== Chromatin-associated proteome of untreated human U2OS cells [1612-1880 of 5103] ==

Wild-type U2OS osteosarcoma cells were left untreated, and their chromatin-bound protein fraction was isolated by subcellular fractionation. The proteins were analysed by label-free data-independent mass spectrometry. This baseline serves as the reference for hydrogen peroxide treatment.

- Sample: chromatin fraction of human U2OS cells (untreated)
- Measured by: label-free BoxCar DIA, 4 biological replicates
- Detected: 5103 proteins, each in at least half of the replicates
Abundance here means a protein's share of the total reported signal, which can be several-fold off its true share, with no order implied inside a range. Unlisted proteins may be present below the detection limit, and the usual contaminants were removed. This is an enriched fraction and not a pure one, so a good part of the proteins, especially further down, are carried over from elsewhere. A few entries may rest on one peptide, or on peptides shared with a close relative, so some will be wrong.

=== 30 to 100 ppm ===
gene	protein	known location
ABCE1	ATP-binding cassette sub-family E member 1	cytoplasm and mitochondrion
ABHD10	Palmitoyl-protein thioesterase ABHD10, mitochondrial	mitochondrion
ABI2	Abl interactor 2	cytoplasm and nucleus
ACAA2	3-ketoacyl-CoA thiolase, mitochondrial	mitochondrion
ACAT1	Acetyl-CoA acetyltransferase, mitochondrial	mitochondrion
ACOT6/ACOT1	Acyl-coenzyme A thioesterase 6	peroxisome and cytoplasm
AHSA1	Activator of 90 kDa heat shock protein ATPase homolog 1	cytoplasm and cytosol
AIMP1	Aminoacyl tRNA synthase complex-interacting multifunctional protein 1	nucleus and cytoplasm
AIMP2	Aminoacyl tRNA synthase complex-interacting multifunctional protein 2	cytoplasm and cytosol
ALDH7A1	Alpha-aminoadipic semialdehyde dehydrogenase	cytoplasm and cytosol
ANAPC1	Anaphase-promoting complex subunit 1	
ANP32A	Acidic leucine-rich nuclear phosphoprotein 32 family member A	nucleus and cytoplasm
APEX1	DNA repair nuclease/redox regulator APEX1	nucleus and nucleolus
ARB2A	Cotranscriptional regulator ARB2A	nucleus and cytoplasm
ARF3/ARF1	ADP-ribosylation factor 3	Golgi and cytoplasm
ARHGEF1	Rho guanine nucleotide exchange factor 1	cytoplasm and membrane
ARHGEF7	Rho guanine nucleotide exchange factor 7	cell junction and focal adhesion
ARL8B	ADP-ribosylation factor-like protein 8B	late endosome membrane and lysosome
ARVCF	Splicing regulator ARVCF	cell junction and adherens junction
ATAD5	ATPase family AAA domain-containing protein 5	nucleus
ATP5MF	ATP synthase F(0) complex subunit f, mitochondrial	mitochondrion
BCAM	Basal cell adhesion molecule	cell membrane
BMP2K	BMP-2-inducible protein kinase	nucleus
BRCC3	Lys-63-specific deubiquitinase BRCC36	nucleus and cytoplasm
BRD4/BRD3	Bromodomain-containing protein 4	nucleus and chromosome
BTAF1	TATA-binding protein-associated factor 172	nucleus
C3orf38	Uncharacterized protein C3orf38	
CACTIN	Splicing factor Cactin	nucleus and cytoplasm
CAD	Multifunctional protein CAD	cytoplasm and nucleus
CBLL1	E3 ubiquitin-protein ligase Hakai	nucleus and nucleoplasm
CCDC50	Coiled-coil domain-containing protein 50	cytoplasm
CCDC9B	Coiled-coil domain-containing protein 9B	
CCNC	Cyclin-C	nucleus
CCNH	Cyclin-H	nucleus
CD59	CD59 glycoprotein	cell membrane and secreted
CDC37	Hsp90 co-chaperone Cdc37	cytoplasm
CDH4	Cadherin-4	cell membrane
CDK10	Cyclin-dependent kinase 10	cytoplasm and cytoskeleton
CDK5RAP1	Mitochondrial tRNA methylthiotransferase CDK5RAP1	mitochondrion
CDKAL1	Threonylcarbamoyladenosine tRNA methylthiotransferase	endoplasmic reticulum
CDKN2AIP	CDKN2A-interacting protein	nucleus and nucleoplasm
CENPT	Centromere protein T	nucleus and chromosome
CENPVL3	Centromere protein V-like protein 3	
CFAP99	Cilia- and flagella-associated protein 99	cell projection and cilium
CHD1L	Chromodomain-helicase-DNA-binding protein 1-like	nucleus and chromosome
CLPX	ATP-dependent clpX-like chaperone, mitochondrial	mitochondrion
CNBP	CCHC-type zinc finger nucleic acid binding protein	nucleus and cytoplasm
CNOT2	CCR4-NOT transcription complex subunit 2	cytoplasm and nucleus
CNOT3	CCR4-NOT transcription complex subunit 3	cytoplasm and nucleus
COL4A1	Collagen alpha-1(IV) chain	secreted and extracellular space
COX7A2	Cytochrome c oxidase subunit 7A2, mitochondrial	mitochondrion
CSE1L	Exportin-2	cytoplasm and nucleus
CSNK1E	Casein kinase I isoform epsilon	cytoplasm and nucleus
CUL1	Cullin-1	
CUL5	Cullin-5	nucleus
CWC27	Spliceosome-associated protein CWC27 homolog	nucleus
CYFIP2	Cytoplasmic FMR1-interacting protein 2	cytoplasm and nucleus
DAPK3	Death-associated protein kinase 3	nucleus and pml body
DAXX	Death domain-associated protein 6	cytoplasm and nucleus
DDX31	ATP-dependent DNA helicase DDX31	nucleus and nucleolus
DDX60L	Probable ATP-dependent RNA helicase DDX60-like	
DERL1	Derlin-1	endoplasmic reticulum
DGCR8	Microprocessor complex subunit DGCR8	nucleus and nucleolus
DHX35	Probable ATP-dependent RNA helicase DHX35	
DLGAP5	Disks large-associated protein 5	nucleus and cytoplasm
DLST	Dihydrolipoyllysine-residue succinyltransferase component of 2-oxoglutarate dehydrogenase complex, mitochondrial	mitochondrion and nucleus
DNTTIP1	Deoxynucleotidyltransferase terminal-interacting protein 1	nucleus
DST	Dystonin	cytoplasm and cytoskeleton
DYNC1LI1	Cytoplasmic dynein 1 light intermediate chain 1	cytoplasm and chromosome
EBP	3-beta-hydroxysteroid-Delta(8),Delta(7)-isomerase	endoplasmic reticulum and nucleus
EHBP1	EH domain-binding protein 1	cytoplasm and membrane
EIF2AK2	Interferon-induced, double-stranded RNA-activated protein kinase	cytoplasm and nucleus
EIF4E2	Eukaryotic translation initiation factor 4E type 2	cytoplasm and p-body
ELOB	Elongin-B	nucleus
EMC2	ER membrane protein complex subunit 2	endoplasmic reticulum
EMC6	ER membrane protein complex subunit 6	endoplasmic reticulum
ERLIN1/ERLIN2	Erlin-1	endoplasmic reticulum
ERO1A	ERO1-like protein alpha	endoplasmic reticulum and Golgi
ERP44	Endoplasmic reticulum resident protein 44	endoplasmic reticulum
ETHE1	Persulfide dioxygenase ETHE1, mitochondrial	cytoplasm and nucleus
EXOC5	Exocyst complex component 5	cytoplasm and midbody
EXOC7	Exocyst complex component 7	cytoplasm and cytosol
FAR1	Fatty acyl-CoA reductase 1	peroxisome
FBXO38	F-box only protein 38	cytoplasm and cytosol
FBXW11/BTRC	F-box/WD repeat-containing protein 11	cytoplasm and nucleus
FGF2	Fibroblast growth factor 2	secreted and nucleus
FNBP4	Formin-binding protein 4	
FOXK1	Forkhead box protein K1	nucleus and cytoplasm
G6PD	Glucose-6-phosphate 1-dehydrogenase	cytoplasm and cytosol
GATAD2B	Transcriptional repressor p66-beta	nucleus and chromosome
GNAZ/GNA11/GNA12/…	Guanine nucleotide-binding protein G(z) subunit alpha	membrane
GPATCH8	G patch domain-containing protein 8	
HADHB	Trifunctional enzyme subunit beta, mitochondrial	mitochondrion and endoplasmic reticulum
HARS1/HARS2	Histidine--tRNA ligase, cytoplasmic	cytoplasm
HLTF	Helicase-like transcription factor	cytoplasm and nucleus
HSD17B12	Very-long-chain 3-oxoacyl-CoA reductase	endoplasmic reticulum
IARS2	Isoleucine--tRNA ligase, mitochondrial	mitochondrion
INTS4	Integrator complex subunit 4	nucleus and cytoplasm
INTS7	Integrator complex subunit 7	nucleus and chromosome
IPO7	Importin-7	cytoplasm and nucleus
ITPR3	Inositol 1,4,5-trisphosphate-gated calcium channel ITPR3	endoplasmic reticulum and cytoplasmic vesicle
KIF11	Kinesin-like protein KIF11	cytoplasm and cytoskeleton
KIF14	Kinesin-like protein KIF14	nucleus and cytoplasm
KIF2A	Kinesin-like protein KIF2A	cytoplasm and cytoskeleton
KIF5A	Kinesin heavy chain isoform 5A	cytoplasm and perinuclear region
KIFC1	Kinesin-like protein KIFC1	nucleus and cytoplasm
KLC2	Kinesin light chain 2	cytoplasm and cytoskeleton
LAMA5	Laminin subunit alpha-5	secreted and extracellular space
LANCL1	Glutathione S-transferase LANCL1	cytoplasm and cell membrane
LANCL2	LanC-like protein 2	nucleus and cytoplasm
LARP1B/LARP1	La-related protein 1B	
LDHB	L-lactate dehydrogenase B chain	cytoplasm and mitochondrion
LEMD3	Inner nuclear membrane protein Man1	nucleus
LLGL1	Lethal(2) giant larvae protein homolog 1	early endosome membrane and Golgi
LRWD1	Leucine-rich repeat and WD repeat-containing protein 1	nucleus and chromosome
LSM14B	Protein LSM14 homolog B	cytoplasm and cytoplasmic ribonucleoprotein granule
MAGEA4	Melanoma-associated antigen 4	
MAGEC1/MAGEA1/MAGEA4	Melanoma-associated antigen C1	cytoplasm
MAGI1	Membrane-associated guanylate kinase, WW and PDZ domain-containing protein 1	cell junction and tight junction
MAGT1	Dolichyl-diphosphooligosaccharide--protein glycosyltransferase subunit MAGT1	cell membrane and endoplasmic reticulum
MAPK3/MAPK1	Mitogen-activated protein kinase 3	cytoplasm and nucleus
MAPRE1	Microtubule-associated protein RP/EB family member 1	cytoplasm and cytoskeleton
MCM3AP	Germinal-center associated nuclear protein	nucleus and nuclear pore complex
MED13	Mediator of RNA polymerase II transcription subunit 13	nucleus
MED30	Mediator of RNA polymerase II transcription subunit 30	nucleus
MED6	Mediator of RNA polymerase II transcription subunit 6	nucleus
MICALL2	MICAL-like protein 2	cell membrane and cell junction
MLEC	Malectin	endoplasmic reticulum
MLF2	Myeloid leukemia factor 2	cytoplasm and nucleus
MNAT1	CDK-activating kinase assembly factor MAT1	nucleus
MPRIP	Myosin phosphatase Rho-interacting protein	cytoplasm and cytoskeleton
MRPL15	Large ribosomal subunit protein uL15m	mitochondrion
MRPL37	Large ribosomal subunit protein mL37	mitochondrion
MRPL39	Large ribosomal subunit protein mL39	mitochondrion
MRPL49	Large ribosomal subunit protein mL49	mitochondrion
MRPL50	Large ribosomal subunit protein mL50	mitochondrion
MRPS18B	Small ribosomal subunit protein mS40	mitochondrion
MRPS24	Small ribosomal subunit protein uS3m	mitochondrion
MRPS25	Small ribosomal subunit protein mS25	mitochondrion
MRPS26	Small ribosomal subunit protein mS26	mitochondrion
MRPS9	Small ribosomal subunit protein uS9m	mitochondrion
NARS2	Asparaginyl-tRNA synthetase	mitochondrion
NCAPG	Condensin complex subunit 3	nucleus and cytoplasm
NCK2	Cytoplasmic protein NCK2	cytoplasm and endoplasmic reticulum
NDC1	Nucleoporin NDC1	nucleus and nuclear pore complex
NDN	Necdin	perikaryon and nucleus
NDUFS8	NADH dehydrogenase [ubiquinone] iron-sulfur protein 8, mitochondrial	mitochondrion
NELFCD	Negative elongation factor C/D	nucleus
NELFE	Negative elongation factor E	nucleus and chromosome
NFIC	Nuclear factor 1 C-type	nucleus
NFRKB	Nuclear factor related to kappa-B-binding protein	nucleus
NFYB	Nuclear transcription factor Y subunit beta	nucleus
NKTR	NK-tumor recognition protein	cell membrane
NME4	Nucleoside diphosphate kinase, mitochondrial	mitochondrion
NOP9	Nucleolar protein 9	
NPM3	Nucleoplasmin-3	nucleus and nucleolus
NRAS/KRAS	GTPase NRas	cell membrane and Golgi
NRM	Nurim	nucleus
NSRP1	Nuclear speckle splicing regulatory protein 1	nucleus
NSUN2	RNA cytosine C(5)-methyltransferase NSUN2	nucleus and nucleolus
NUP153	Nuclear pore complex protein Nup153	nucleus and nuclear pore complex
OAT	Ornithine aminotransferase, mitochondrial	mitochondrion
OBSL1	Obscurin-like protein 1	cytoplasm and cytoskeleton
OGDH/OGDHL	2-oxoglutarate dehydrogenase complex component E1	mitochondrion and nucleus
OSTC	Oligosaccharyltransferase complex subunit OSTC	endoplasmic reticulum and membrane
P3H3	Prolyl 3-hydroxylase 3	endoplasmic reticulum
P3H4	Endoplasmic reticulum protein SC65	endoplasmic reticulum
PALS1	Protein PALS1	Golgi and cell membrane
PARD6G/PARD6B	Partitioning defective 6 homolog gamma	cytoplasm and cell membrane
PCGF2	Polycomb group RING finger protein 2	nucleus
PDIA4	Protein disulfide-isomerase A4	endoplasmic reticulum and melanosome
PGD	6-phosphogluconate dehydrogenase, decarboxylating	cytoplasm
PGRMC2	Membrane-associated progesterone receptor component 2	membrane and nucleus
PIK3C2A	Phosphatidylinositol 4-phosphate 3-kinase C2 domain-containing subunit alpha	cell membrane and cytoplasmic vesicle
PKP2	Plakophilin-2	nucleus and cell junction
PLEKHG3	Pleckstrin homology domain-containing family G member 3	cytoplasm and cytoskeleton
PLS3	Plastin-3	cytoplasm
PODXL	Podocalyxin	apical cell membrane and cell projection
POLE	DNA polymerase epsilon catalytic subunit A	nucleus
POLG	DNA polymerase subunit gamma-1	mitochondrion
PPFIA1	Liprin-alpha-1	cytoplasm and cell cortex
PPIL4	Peptidyl-prolyl cis-trans isomerase-like 4	nucleus
PREB	Guanine nucleotide-exchange factor SEC12	endoplasmic reticulum and nucleus
PROCR	Endothelial protein C receptor	membrane
PSMD3	26S proteasome non-ATPase regulatory subunit 3	
PSMD6	26S proteasome non-ATPase regulatory subunit 6	
PYCR1/PYCR2	Pyrroline-5-carboxylate reductase 1, mitochondrial	mitochondrion
RAB34	Ras-related protein Rab-34	cytoplasm and Golgi
RAB6A	Ras-related protein Rab-6A	Golgi and cytoplasmic vesicle
RAD23B	UV excision repair protein RAD23 homolog B	nucleus and cytoplasm
RHOG	Rho-related GTP-binding protein RhoG	cell membrane
RIOX2	Ribosomal oxygenase 2	nucleus and nucleolus
RNPC3	RNA-binding region-containing protein 3	nucleus
RPS23	Small ribosomal subunit protein uS12	cytoplasm and cytosol
RPS24	Small ribosomal subunit protein eS24	cytoplasm and nucleus
RPS27L	Ribosomal protein eS27-like	
RRAS/RRAS2	Ras-related protein R-Ras	cell membrane
RREB1	Ras-responsive element-binding protein 1	nucleus
RRP1B	Ribosomal RNA processing protein 1 homolog B	nucleus and nucleolus
RTRAF	RNA transcription, translation and transport factor protein	nucleus and cytoplasm
SAMD1	Sterile alpha motif domain-containing protein 1	nucleus and chromosome
SAR1A	Small COPII coat GTPase SAR1A	endoplasmic reticulum and Golgi
SARS2	Serine--tRNA ligase, mitochondrial	mitochondrion
SCAF1	Splicing factor, arginine/serine-rich 19	nucleus
SDC4	Syndecan-4	membrane and secreted
SDHB	Succinate dehydrogenase [ubiquinone] iron-sulfur subunit, mitochondrial	mitochondrion
SEC23B	Protein transport protein Sec23B	cytoplasmic vesicle and copii-coated vesicle membrane
SEC31A	Protein transport protein Sec31A	cytoplasm and cytoplasmic vesicle
SETD1A	Histone-lysine N-methyltransferase SETD1A	nucleus and chromosome
SF1	Splicing factor 1	nucleus
SH3BGRL3	SH3 domain-binding glutamic acid-rich-like protein 3	cytoplasm and cytosol
SLU7	Pre-mRNA-splicing factor SLU7	nucleus and cytoplasm
SNX12	Sorting nexin-12	membrane
SNX3	Sorting nexin-3	early endosome and cytoplasmic vesicle
SPATA20	Spermatogenesis-associated protein 20	secreted
SRP72	Signal recognition particle subunit SRP72	cytoplasm and endoplasmic reticulum
SRPK1	SRSF protein kinase 1	cytoplasm and nucleus
SRPRB	Signal recognition particle receptor subunit beta	endoplasmic reticulum
SSH1	Protein phosphatase Slingshot homolog 1	cytoplasm and cytoskeleton
STT3B	Dolichyl-diphosphooligosaccharide--protein glycosyltransferase subunit STT3B	endoplasmic reticulum
SUMF2	Inactive C-alpha-formylglycine-generating enzyme 2	endoplasmic reticulum
SYNPO	Synaptopodin	cytoplasm and cytoskeleton
SYPL1	Synaptophysin-like protein 1	cytoplasmic vesicle membrane and melanosome
TAF1	Transcription initiation factor TFIID subunit 1	nucleus
TAF6	Transcription initiation factor TFIID subunit 6	nucleus
TAF6L	TAF6-like RNA polymerase II p300/CBP-associated factor-associated factor 65 kDa subunit 6L	nucleus
TBL1X/TBL1XR1	F-box-like/WD repeat-containing protein TBL1X	nucleus
TBP	TATA-box-binding protein	nucleus
TEAD4	Transcriptional enhancer factor TEF-3	nucleus
TECR	Very-long-chain enoyl-CoA reductase	endoplasmic reticulum
TENM2	Teneurin-2	cell membrane and presynaptic cell membrane
TFAM	Transcription factor A, mitochondrial	mitochondrion
TGM2	Protein-glutamine gamma-glutamyltransferase 2	cytoplasm and cytosol
THYN1	Thymocyte nuclear protein 1	nucleus
TIMELESS	Protein timeless homolog	nucleus and chromosome
TLN2	Talin-2	cytoplasm and cell junction
TNKS	Poly [ADP-ribose] polymerase tankyrase-1	cytoplasm and Golgi
TOPBP1	DNA topoisomerase 2-binding protein 1	nucleus and chromosome
TPP2	Tripeptidyl-peptidase 2	cytoplasm and nucleus
TRIP10	Cdc42-interacting protein 4	cytoplasm and cytoskeleton
TRPV4	Transient receptor potential cation channel subfamily V member 4	cell membrane and apical cell membrane
TSR1	Pre-rRNA-processing protein TSR1 homolog	nucleus and nucleolus
TTC14	Tetratricopeptide repeat protein 14	
TUBB6	Tubulin beta-6 chain	cytoplasm and cytoskeleton
TXLNA	Alpha-taxilin	
UACA	Uveal autoantigen with coiled-coil domains and ankyrin repeats	nucleus and cytoplasm
UBAP2L	Ubiquitin-associated protein 2-like	nucleus and chromosome
UGP2	UTP--glucose-1-phosphate uridylyltransferase	cytoplasm
UPF2	Regulator of nonsense transcripts 2	cytoplasm and perinuclear region
UQCRC2	Cytochrome b-c1 complex subunit 2, mitochondrial	mitochondrion
USF2	Upstream stimulatory factor 2	nucleus
USP10	Ubiquitin carboxyl-terminal hydrolase 10	cytoplasm and nucleus
VPS35	Vacuolar protein sorting-associated protein 35	cytoplasm and membrane
VWA8	von Willebrand factor A domain-containing protein 8	mitochondrion and peroxisome
WBP4	WW domain-binding protein 4	nucleus
WDR74	WD repeat-containing protein 74	nucleus and nucleolus
WDR89	WD repeat-containing protein 89	
XPO1	Exportin-1	cytoplasm and nucleus
YEATS2	YEATS domain-containing protein 2	nucleus
YTHDF1	YTH domain-containing family protein 1	cytoplasm and p-body
YWHAB	14-3-3 protein beta/alpha	cytoplasm and melanosome
YWHAG	14-3-3 protein gamma	cytoplasm and cytosol
ZBTB2	Zinc finger and BTB domain-containing protein 2	nucleus
ZC3H15	Zinc finger CCCH domain-containing protein 15	cytoplasm and nucleus
ZC3H4	Zinc finger CCCH domain-containing protein 4	chromosome
ZHX1	Zinc fingers and homeoboxes protein 1	nucleus
ZMYM2	Zinc finger MYM-type protein 2	nucleus
ZNF106	Zinc finger protein 106	nucleus and nucleolus
ZNF318	Zinc finger protein 318	nucleus